Sus scrofa UQCC3 Ubiquinol-cytochrome-c reductase complex assembly factor 3

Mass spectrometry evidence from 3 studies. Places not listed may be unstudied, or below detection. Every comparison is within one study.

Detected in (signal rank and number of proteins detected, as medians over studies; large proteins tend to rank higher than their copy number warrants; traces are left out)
longissimus dorsi muscle — no. 2800 of 5100 (1 study)
anterior pituitary cells — no. 4400 of 6400 (1 study)
pancreatic ductal organoids — no. 5400 of 8300 (1 study)